Proteins in mitochondria-enriched membranes from human induced pluripotent stem cells grown at ambient oxygen [1-275 of 3311]

Human induced pluripotent stem cells were grown at ambient (about 20%) oxygen. They were then homogenized, and a mitochondria-enriched membrane fraction was pelleted by centrifugation. This fraction was solubilized with the mild detergent digitonin, which keeps protein complexes intact, and separated by blue native gel electrophoresis. The gel lane was cut into slices that were analysed one by one, and the amounts here combine all slices.

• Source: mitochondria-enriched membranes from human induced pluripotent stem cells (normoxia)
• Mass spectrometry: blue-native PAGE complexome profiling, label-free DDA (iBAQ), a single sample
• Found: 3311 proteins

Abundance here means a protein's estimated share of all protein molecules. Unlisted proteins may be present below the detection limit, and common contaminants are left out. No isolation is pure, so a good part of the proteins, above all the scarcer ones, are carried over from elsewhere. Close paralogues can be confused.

gene	protein name	amount (%)	known location
HSPD1	60 kDa heat shock protein, mitochondrial	2.8	mitochondrion
SLC25A6	ADP/ATP translocase 3	2.3	mitochondrion and membrane
ACTG1	Actin, cytoplasmic 2	2.2	cytoplasm and cytoskeleton
HSPE1	10 kDa heat shock protein, mitochondrial	1.7	mitochondrion
ATP5F1A	ATP synthase F(1) complex subunit alpha, mitochondrial	1.7	mitochondrion and cell membrane
ATP5F1B	ATP synthase F(1) complex subunit beta, mitochondrial	1.5	mitochondrion
SLC25A3	Solute carrier family 25 member 3	1.1	mitochondrion
HSPA9	Stress-70 protein, mitochondrial	1.1	mitochondrion and nucleus
PHB1	Prohibitin 1	1.1	mitochondrion and nucleus
VDAC1	Non-selective voltage-gated ion channel VDAC1	0.94	mitochondrion and cell membrane
VDAC2	Non-selective voltage-gated ion channel VDAC2	0.93	mitochondrion and membrane
NDUFA4	Cytochrome c oxidase subunit NDUFA4	0.85	mitochondrion
ATP5MG	ATP synthase F(0) complex subunit g, mitochondrial	0.85	mitochondrion
MT-CO2	Cytochrome c oxidase subunit 2	0.84	mitochondrion
PHB2	Prohibitin-2	0.81	mitochondrion and cytoplasm
ATP5PO	ATP synthase peripheral stalk subunit OSCP, mitochondrial	0.75	mitochondrion
MT-ATP6	ATP synthase F(0) complex subunit a	0.72	mitochondrion
HSPA5	Endoplasmic reticulum chaperone BiP	0.72	endoplasmic reticulum and melanosome
EEF1A1P5/EEF1A1	Putative elongation factor 1-alpha-like 3	0.7	cytoplasm
ATP5MK	ATP synthase F(0) complex subunit k, mitochondrial	0.68	mitochondrion
ATP5PD	ATP synthase peripheral stalk subunit d, mitochondrial	0.68	mitochondrion
CLDN6	Claudin-6	0.66	cell junction and tight junction
ATP5PB	ATP synthase peripheral stalk subunit b, mitochondrial	0.6	mitochondrion
HSP90B1	Endoplasmin	0.57	endoplasmic reticulum and sarcoplasmic reticulum lumen
ATP5F1EP2/ATP5F1E	ATP synthase subunit epsilon-like protein, mitochondrial	0.54	mitochondrion
AASS	Alpha-aminoadipic semialdehyde synthase, mitochondrial	0.54	mitochondrion
MDH2	Malate dehydrogenase, mitochondrial	0.52	mitochondrion
COX6C	Cytochrome c oxidase subunit 6C	0.51	mitochondrion
GAPDH	Glyceraldehyde-3-phosphate dehydrogenase	0.5	cytoplasm and cytosol
SLC25A5	ADP/ATP translocase 2	0.49	mitochondrion and membrane
HSP90AB1	Heat shock protein HSP 90-beta	0.46	cytoplasm and melanosome
TUBA1B	Tubulin alpha-1B chain	0.45	cytoplasm and cytoskeleton
ATP5ME	ATP synthase F(0) complex subunit e, mitochondrial	0.44	mitochondrion
ATP5F1C	ATP synthase F(1) complex subunit gamma, mitochondrial	0.42	mitochondrion
RPS27A/UBC	Ubiquitin-ribosomal protein eS31 fusion protein	0.4	cytoplasm and nucleus
COX4I1	Cytochrome c oxidase subunit 4 isoform 1, mitochondrial	0.38	mitochondrion
HK1	Hexokinase-1	0.37	mitochondrion and cytoplasm
PFN1	Profilin-1	0.36	cytoplasm and cytoskeleton
GNB1	Guanine nucleotide-binding protein G(I)/G(S)/G(T) subunit beta-1	0.36	
UQCRC2	Cytochrome b-c1 complex subunit 2, mitochondrial	0.36	mitochondrion
DAD1	Dolichyl-diphosphooligosaccharide--protein glycosyltransferase subunit DAD1	0.36	endoplasmic reticulum
COX7B	Cytochrome c oxidase subunit 7B, mitochondrial	0.34	mitochondrion
GOT2	Aspartate aminotransferase, mitochondrial	0.33	mitochondrion and cell membrane
HSPA8	Heat shock cognate 71 kDa protein	0.33	cytoplasm and melanosome
TUBB	Tubulin beta chain	0.33	cytoplasm and cytoskeleton
PPIA	Peptidyl-prolyl cis-trans isomerase A	0.33	cytoplasm and secreted
TMEM256	Transmembrane protein 256	0.32	membrane
SLC2A3/SLC2A14	Solute carrier family 2, facilitated glucose transporter member 3	0.32	cell membrane and perikaryon
COX7A2	Cytochrome c oxidase subunit 7A2, mitochondrial	0.32	mitochondrion
GNG5	Guanine nucleotide-binding protein G(I)/G(S)/G(O) subunit gamma-5	0.32	cell membrane
PGRMC1	Membrane-associated progesterone receptor component 1	0.32	microsome membrane and smooth endoplasmic reticulum membrane
PDIA3	Protein disulfide-isomerase A3	0.31	endoplasmic reticulum and melanosome
UQCRC1	Cytochrome b-c1 complex subunit 1, mitochondrial	0.31	mitochondrion
TOMM5	Mitochondrial import receptor subunit TOM5 homolog	0.3	mitochondrion
CANX	Calnexin	0.3	endoplasmic reticulum and mitochondrion
LRPPRC	Leucine-rich PPR motif-containing protein, mitochondrial	0.3	mitochondrion and nucleus
ATP5F1D	ATP synthase F(1) complex subunit delta, mitochondrial	0.3	mitochondrion
CALR	Calreticulin	0.3	endoplasmic reticulum and cytoplasm
PODXL	Podocalyxin	0.3	apical cell membrane and cell projection
TMX1	Thioredoxin-related transmembrane protein 1	0.28	endoplasmic reticulum and mitochondrion
UQCRQ	Cytochrome b-c1 complex subunit 8	0.28	mitochondrion
RAB11B/RAB11A	Ras-related protein Rab-11B	0.28	recycling endosome membrane and cytoplasmic vesicle
STOML2	Stomatin-like protein 2, mitochondrial	0.26	cell membrane and mitochondrion
UQCR10	Cytochrome b-c1 complex subunit 9	0.26	mitochondrion
OAT	Ornithine aminotransferase, mitochondrial	0.26	mitochondrion
BSG	Basigin	0.25	melanosome and cell membrane
AIFM1	Apoptosis-inducing factor 1, mitochondrial	0.25	mitochondrion and cytoplasm
TOMM20	Mitochondrial import receptor subunit TOM20 homolog	0.25	mitochondrion
H4C1	Histone H4	0.24	nucleus and chromosome
TOMM22	Mitochondrial import receptor subunit TOM22 homolog	0.24	mitochondrion
SERPINH1	Serpin H1	0.24	endoplasmic reticulum
DPM3	Dolichol-phosphate mannosyltransferase subunit 3	0.24	endoplasmic reticulum
UQCRFS1/UQCRFS1P1	Cytochrome b-c1 complex subunit Rieske, mitochondrial	0.23	mitochondrion
MGST1	Microsomal glutathione S-transferase 1	0.23	endoplasmic reticulum and mitochondrion
VDAC3	Non-selective voltage-gated ion channel VDAC3	0.23	mitochondrion and membrane
PRDX3	Thioredoxin-dependent peroxide reductase, mitochondrial	0.23	mitochondrion and cytoplasm
MT-ATP8	ATP synthase F(0) complex subunit 8	0.23	mitochondrion
RPS18	Small ribosomal subunit protein uS13	0.22	cytoplasm
RPS14	Small ribosomal subunit protein uS11	0.22	cytoplasm and nucleus
BASP1	Brain acid soluble protein 1	0.22	cell membrane and cell projection
RAB7A	Ras-related protein Rab-7a	0.22	cytoplasmic vesicle and phagosome membrane
RPN1	Dolichyl-diphosphooligosaccharide--protein glycosyltransferase subunit 1	0.22	endoplasmic reticulum and melanosome
LDHA	L-lactate dehydrogenase A chain	0.22	cytoplasm
RPS25	Small ribosomal subunit protein eS25	0.22	cytoplasm
PDIA6	Protein disulfide-isomerase A6	0.21	endoplasmic reticulum and cell membrane
RPS8	Small ribosomal subunit protein eS8	0.21	cytoplasm and membrane
RAB10	Ras-related protein Rab-10	0.21	cytoplasmic vesicle membrane and Golgi
SLC25A11	Mitochondrial 2-oxoglutarate/malate carrier protein	0.21	mitochondrion
OCIAD2	OCIA domain-containing protein 2	0.2	endosome and mitochondrion
SLC25A13	Electrogenic aspartate/glutamate antiporter SLC25A13, mitochondrial	0.2	mitochondrion
MT-CO3	Cytochrome c oxidase subunit 3	0.19	mitochondrion
SHMT2	Serine hydroxymethyltransferase, mitochondrial	0.19	mitochondrion and cytoplasm
PDHA1	Pyruvate dehydrogenase E1 component subunit alpha, somatic form, mitochondrial	0.19	mitochondrion
IMMT	MICOS complex subunit MIC60	0.19	mitochondrion
NDUFB1	NADH dehydrogenase [ubiquinone] 1 beta subcomplex subunit 1	0.19	mitochondrion
RAB6A	Ras-related protein Rab-6A	0.19	Golgi and cytoplasmic vesicle
ATP1A1	Sodium/potassium-transporting ATPase subunit alpha-1	0.19	cell membrane and basolateral cell membrane
COX20	Cytochrome c oxidase assembly protein COX20, mitochondrial	0.18	mitochondrion
RAB1A	Ras-related protein Rab-1A	0.18	Golgi and endoplasmic reticulum
PDIA4	Protein disulfide-isomerase A4	0.18	endoplasmic reticulum and melanosome
SEC61B	Protein transport protein Sec61 subunit beta	0.18	endoplasmic reticulum
PDHB	Pyruvate dehydrogenase E1 component subunit beta, mitochondrial	0.18	mitochondrion
TOMM40	Mitochondrial import receptor subunit TOM40 homolog	0.17	mitochondrion
RAB13	Ras-related protein Rab-13	0.17	cell membrane and cytoplasmic vesicle membrane
RPS3	Small ribosomal subunit protein uS3	0.17	cytoplasm and nucleus
FAM162A	Protein FAM162A	0.17	mitochondrion
RAB5A	Ras-related protein Rab-5A	0.17	cell membrane and early endosome membrane
TIMM50	Mitochondrial import inner membrane translocase subunit TIM50	0.17	mitochondrion and nucleus
SFXN1	Sideroflexin-1	0.17	mitochondrion
NDUFA5	NADH dehydrogenase [ubiquinone] 1 alpha subcomplex subunit 5	0.17	mitochondrion
TPI1	Triosephosphate isomerase	0.17	cytoplasm
CHCHD3	MICOS complex subunit MIC19	0.17	mitochondrion and cytoplasm
MICOS10	MICOS complex subunit MIC10	0.17	mitochondrion
RAN	GTP-binding nuclear protein Ran	0.16	nucleus and cytoplasm
SLC3A2	Amino acid transporter heavy chain SLC3A2	0.16	apical cell membrane and cell membrane
VAT1	Synaptic vesicle membrane protein VAT-1 homolog	0.16	cytoplasm and mitochondrion
SSBP1	Single-stranded DNA-binding protein, mitochondrial	0.16	mitochondrion
CFL1	Cofilin-1	0.15	nucleus and cytoplasm
LDHB	L-lactate dehydrogenase B chain	0.15	cytoplasm and mitochondrion
MTCH2	Mitochondrial carrier homolog 2	0.15	mitochondrion
ALDH7A1	Alpha-aminoadipic semialdehyde dehydrogenase	0.15	cytoplasm and cytosol
RPL7A	Large ribosomal subunit protein eL8	0.15	cytoplasm
ALDOA	Fructose-bisphosphate aldolase A	0.15	cytoplasm and myofibril
RPS16	Small ribosomal subunit protein uS9	0.15	cytoplasm and nucleus
RPS9	Small ribosomal subunit protein uS4	0.15	cytoplasm and nucleus
SLC16A1	Monocarboxylate transporter 1	0.15	cell membrane and basolateral cell membrane
CYB5B	Cytochrome b5 type B	0.15	mitochondrion
RPS19	Small ribosomal subunit protein eS19	0.14	cytoplasm and nucleus
ANXA2/ANXA2P2	Annexin A2	0.14	secreted and extracellular space
NDUFB4	NADH dehydrogenase [ubiquinone] 1 beta subcomplex subunit 4	0.14	mitochondrion
PKM	Pyruvate kinase PKM	0.14	cytoplasm and nucleus
RPL28	Large ribosomal subunit protein eL28	0.14	cytoplasm
RPL35	Large ribosomal subunit protein uL29	0.14	cytoplasm
YWHAE	14-3-3 protein epsilon	0.14	nucleus and cytoplasm
RPS11	Small ribosomal subunit protein uS17	0.14	cytoplasm and nucleus
PRDX1	Peroxiredoxin-1	0.14	cytoplasm and melanosome
F11R	Junctional adhesion molecule A	0.14	cell junction and tight junction
CS	Citrate synthase, mitochondrial	0.14	mitochondrion
TRAP1	Heat shock protein 75 kDa, mitochondrial	0.14	mitochondrion
TUFM	Elongation factor Tu, mitochondrial	0.14	mitochondrion
SLIRP	SRA stem-loop-interacting RNA-binding protein, mitochondrial	0.14	mitochondrion and nucleus
YWHAZ	14-3-3 protein zeta/delta	0.14	cytoplasm and melanosome
RHOA	Transforming protein RhoA	0.13	cell membrane and cytoplasm
NDUFB9	NADH dehydrogenase [ubiquinone] 1 beta subcomplex subunit 9	0.13	mitochondrion
RPL12	Large ribosomal subunit protein uL11	0.13	cytoplasm
RPL29	Large ribosomal subunit protein eL29	0.13	cytoplasm
ANXA5	Annexin A5	0.13	
RPL31	Large ribosomal subunit protein eL31	0.13	cytoplasm
COX5B	Cytochrome c oxidase subunit 5B, mitochondrial	0.13	mitochondrion
SLC1A5	Neutral amino acid transporter B(0)	0.13	cell membrane and melanosome
GANAB	Neutral alpha-glucosidase AB	0.13	endoplasmic reticulum and Golgi
COX7C	Cytochrome c oxidase subunit 7C, mitochondrial	0.13	mitochondrion
NDUFB3	NADH dehydrogenase [ubiquinone] 1 beta subcomplex subunit 3	0.13	mitochondrion
SEC61A1	Protein transport protein Sec61 subunit alpha isoform 1	0.13	endoplasmic reticulum
H2BC13/H2BC14/H2BC15/…	Histone H2B type 1-L	0.13	nucleus and chromosome
TMED10	Transmembrane emp24 domain-containing protein 10	0.13	endoplasmic reticulum and Golgi
PPIB	Peptidyl-prolyl cis-trans isomerase B	0.13	virion and endoplasmic reticulum
RPL34	Large ribosomal subunit protein eL34	0.13	cytoplasm and cytosol
SLC25A1	Tricarboxylate transport protein, mitochondrial	0.13	mitochondrion
RPS28	Small ribosomal subunit protein eS28	0.13	cytoplasm and cytosol
HSD17B10	3-hydroxyacyl-CoA dehydrogenase type-2	0.13	mitochondrion
NDUFS1	NADH-ubiquinone oxidoreductase 75 kDa subunit, mitochondrial	0.13	mitochondrion
NDUFB10	NADH dehydrogenase [ubiquinone] 1 beta subcomplex subunit 10	0.13	mitochondrion
ITGB1	Integrin beta-1	0.12	cell membrane and cell projection
SDHA	Succinate dehydrogenase [ubiquinone] flavoprotein subunit, mitochondrial	0.12	mitochondrion
RPL18	Large ribosomal subunit protein eL18	0.12	cytoplasm and cytosol
RPLP0	Large ribosomal subunit protein uL10	0.12	nucleus and cytoplasm
RPL22	Large ribosomal subunit protein eL22	0.12	cytoplasm
RPS13	Small ribosomal subunit protein uS15	0.12	cytoplasm and nucleus
AK4	Adenylate kinase 4, mitochondrial	0.12	mitochondrion
RPS5	Small ribosomal subunit protein uS7	0.12	cytoplasm and nucleus
RPS7	Small ribosomal subunit protein eS7	0.12	cytoplasm and cytoskeleton
UQCRB	Cytochrome b-c1 complex subunit 7	0.12	mitochondrion
RPN2	Dolichyl-diphosphooligosaccharide--protein glycosyltransferase subunit 2	0.12	endoplasmic reticulum
OCIAD1	OCIA domain-containing protein 1	0.12	endosome
PCBP2	Poly(rC)-binding protein 2	0.12	nucleus and cytoplasm
RPS26/RPS26P11	Small ribosomal subunit protein eS26	0.12	cytoplasm and cytosol
DLAT	Dihydrolipoyllysine-residue acetyltransferase component of pyruvate dehydrogenase complex, mitochondrial	0.12	mitochondrion
RPL26	Large ribosomal subunit protein uL24	0.12	cytoplasm
EEF2	Elongation factor 2	0.12	cytoplasm and nucleus
P4HB	Protein disulfide-isomerase	0.11	endoplasmic reticulum and melanosome
SLC35A4	SLC35A4 upstream open reading frame protein	0.11	mitochondrion
NDUFS3	NADH dehydrogenase [ubiquinone] iron-sulfur protein 3, mitochondrial	0.11	mitochondrion
NPM1	Nucleophosmin	0.11	nucleus and nucleolus
ATP2A2	Sarcoplasmic/endoplasmic reticulum calcium ATPase 2	0.11	endoplasmic reticulum and sarcoplasmic reticulum membrane
RPS20	Small ribosomal subunit protein uS10	0.11	cytoplasm
NDUFB11	NADH dehydrogenase [ubiquinone] 1 beta subcomplex subunit 11, mitochondrial	0.11	mitochondrion
COA3	Cytochrome c oxidase assembly factor 3 homolog, mitochondrial	0.11	mitochondrion
RACK1	Small ribosomal subunit protein RACK1	0.11	cell membrane and cytoplasm
COX6B1	Cytochrome c oxidase subunit 6B1	0.11	mitochondrion
RPS3A	Small ribosomal subunit protein eS1	0.11	cytoplasm and nucleus
DLD	Dihydrolipoyl dehydrogenase, mitochondrial	0.11	mitochondrion and nucleus
RPSA/RPSA2	Small ribosomal subunit protein uS2	0.11	cell membrane and cytoplasm
NDUFS7	NADH dehydrogenase [ubiquinone] iron-sulfur protein 7, mitochondrial	0.11	mitochondrion
CYP2S1	Cytochrome P450 2S1	0.11	endoplasmic reticulum and microsome membrane
RPL30	Large ribosomal subunit protein eL30	0.11	cytoplasm
FDFT1	Squalene synthase	0.1	endoplasmic reticulum
RPL11	Large ribosomal subunit protein uL5	0.1	nucleus and nucleolus
GNAI2	Guanine nucleotide-binding protein G(i) subunit alpha-2	0.1	cytoplasm and cytoskeleton
RPS2	Small ribosomal subunit protein uS5	0.1	cytoplasm and nucleus
RPL13	Large ribosomal subunit protein eL13	0.1	cytoplasm
HADHA	Trifunctional enzyme subunit alpha, mitochondrial	0.1	mitochondrion
RPL36AL	Ribosomal protein eL42-like	0.1	cytoplasm
RTN1	Reticulon-1	0.1	endoplasmic reticulum and Golgi
ETFB	Electron transfer flavoprotein subunit beta	0.1	mitochondrion
NDUFA13	NADH dehydrogenase [ubiquinone] 1 alpha subcomplex subunit 13	0.1	mitochondrion and nucleus
CKAP4	Cytoskeleton-associated protein 4	0.099	endoplasmic reticulum and cell membrane
RPL19	Large ribosomal subunit protein eL19	0.099	cytoplasm
HADHB	Trifunctional enzyme subunit beta, mitochondrial	0.099	mitochondrion and endoplasmic reticulum
RPL23	Large ribosomal subunit protein uL14	0.099	cytoplasm
LMAN2	Vesicular integral-membrane protein VIP36	0.099	endoplasmic reticulum and Golgi
EPHX1	Epoxide hydrolase 1	0.098	microsome membrane and endoplasmic reticulum
RPL6	Large ribosomal subunit protein eL6	0.098	cytoplasm and cytosol
CD9	CD9 antigen	0.098	cell membrane and membrane
SLC7A5	Large neutral amino acids transporter small subunit 1	0.098	apical cell membrane and cell membrane
RPL23A	Large ribosomal subunit protein uL23	0.096	cytoplasm and nucleus
GSTP1	Glutathione S-transferase P	0.096	cytoplasm and mitochondrion
DHCR24	Delta(24)-sterol reductase	0.096	endoplasmic reticulum and Golgi
TMED9	Transmembrane emp24 domain-containing protein 9	0.096	endoplasmic reticulum and Golgi
ERP29	Endoplasmic reticulum resident protein 29	0.095	endoplasmic reticulum and melanosome
SLC2A1	Solute carrier family 2, facilitated glucose transporter member 1	0.095	cell membrane and melanosome
SUMO2	Small ubiquitin-related modifier 2	0.095	nucleus and pml body
PGAM5	Serine/threonine-protein phosphatase PGAM5, mitochondrial	0.094	mitochondrion
ATP1B3	Sodium/potassium-transporting ATPase subunit beta-3	0.094	apical cell membrane and basolateral cell membrane
RPS4X	Small ribosomal subunit protein eS4, X isoform	0.094	cytoplasm and nucleus
AK2	Adenylate kinase 2, mitochondrial	0.093	mitochondrion
PRDX6	Peroxiredoxin-6	0.093	cytoplasm and lysosome
ACO2	Aconitate hydratase, mitochondrial	0.092	mitochondrion
COX7A2L	Cytochrome c oxidase subunit 7A2-like, mitochondrial	0.092	mitochondrion
COX5A	Cytochrome c oxidase subunit 5A, mitochondrial	0.092	mitochondrion
ENO1	Alpha-enolase	0.091	cytoplasm and cell membrane
TOMM70	Mitochondrial import receptor subunit TOM70	0.091	mitochondrion
H2AC14/H2AC12/H2AJ/…	Histone H2A type 1-J	0.091	nucleus and chromosome
DLST	Dihydrolipoyllysine-residue succinyltransferase component of 2-oxoglutarate dehydrogenase complex, mitochondrial	0.09	mitochondrion and nucleus
H3C15/H3-4/H3C1/…	Histone H3.2	0.09	nucleus and chromosome
ALDH2	Aldehyde dehydrogenase, mitochondrial	0.09	mitochondrion
TOMM7	Mitochondrial import receptor subunit TOM7 homolog	0.089	mitochondrion
RPL14	Large ribosomal subunit protein eL14	0.089	cytoplasm
HNRNPA1	Heterogeneous nuclear ribonucleoprotein A1	0.089	nucleus and cytoplasm
NDUFV1	NADH dehydrogenase [ubiquinone] flavoprotein 1, mitochondrial	0.089	mitochondrion
RPS6	Small ribosomal subunit protein eS6	0.088	cytoplasm and nucleus
APOE	Apolipoprotein E	0.088	secreted and extracellular space
DDOST	Dolichyl-diphosphooligosaccharide--protein glycosyltransferase 48 kDa subunit	0.088	endoplasmic reticulum
NDUFA6	NADH dehydrogenase [ubiquinone] 1 alpha subcomplex subunit 6	0.088	mitochondrion
RPL7	Large ribosomal subunit protein uL30	0.088	cytoplasm
MCU	Calcium uniporter protein, mitochondrial	0.087	mitochondrion
CYCS	Cytochrome c	0.087	mitochondrion
VCP	Transitional endoplasmic reticulum ATPase	0.087	cytoplasm and cytosol
NDUFAF2	NADH dehydrogenase [ubiquinone] 1 alpha subcomplex assembly factor 2	0.086	mitochondrion
RAP1B/RAP1BL	Ras-related protein Rap-1b	0.086	cell membrane and cytoplasm
SLC25A24	Mitochondrial adenyl nucleotide antiporter SLC25A24	0.085	mitochondrion
CYC1	Cytochrome c1, heme protein, mitochondrial	0.085	mitochondrion
RPL8	Large ribosomal subunit protein uL2	0.085	cytoplasm
HYOU1	Hypoxia up-regulated protein 1	0.085	endoplasmic reticulum
RPS27	Small ribosomal subunit protein eS27	0.085	cytoplasm and nucleus
ATAD3A	ATPase family AAA domain-containing protein 3A	0.085	mitochondrion
EPCAM	Epithelial cell adhesion molecule	0.085	lateral cell membrane and cell junction
FH	Fumarate hydratase, mitochondrial	0.084	mitochondrion and cytoplasm
GLG1	Golgi apparatus protein 1	0.084	Golgi and cytoplasm
HMGB1/HMGB1P1	High mobility group protein B1	0.084	nucleus and chromosome
NDUFA11	NADH dehydrogenase [ubiquinone] 1 alpha subcomplex subunit 11	0.084	mitochondrion
RAB5C	Ras-related protein Rab-5C	0.083	cell membrane and early endosome membrane
TIMM44	Mitochondrial import inner membrane translocase subunit TIM44	0.083	mitochondrion
FIS1	Mitochondrial fission 1 protein	0.083	mitochondrion and peroxisome
PCBP1	Poly(rC)-binding protein 1	0.082	nucleus and cytoplasm
HNRNPK	Heterogeneous nuclear ribonucleoprotein K	0.082	cytoplasm and nucleus
ATP5MJ	ATP synthase F(0) complex subunit j, mitochondrial	0.082	mitochondrion
TMEM205	Transmembrane protein 205	0.082	membrane
MRPL43	Large ribosomal subunit protein mL43	0.081	mitochondrion
ECHS1	Enoyl-CoA hydratase, mitochondrial	0.081	mitochondrion
NDUFA12	NADH dehydrogenase [ubiquinone] 1 alpha subcomplex subunit 12	0.081	mitochondrion
RPL35A	Large ribosomal subunit protein eL33	0.08	cytoplasm
RPL27	Large ribosomal subunit protein eL27	0.08	cytoplasm and cytosol
TM9SF2	Transmembrane 9 superfamily member 2	0.08	endosome membrane and Golgi
GRPEL1	GrpE protein homolog 1, mitochondrial	0.079	mitochondrion

Mitochondrial proteins dominate the top of the list: the matrix chaperonin HSPD1/HSPE1, inner membrane ATP synthase subunits, ADP/ATP translocases, the phosphate carrier, prohibitins and cytochrome c oxidase subunits, together with the outer membrane channels VDAC1 and VDAC2. Endoplasmic reticulum proteins (BiP, endoplasmin, DAD1), actin and tubulin also rank high, as expected for a crude membrane pellet rather than purified mitochondria. Claudin-6, a tight junction protein typical of pluripotent and embryonic cells, is also among the most abundant proteins.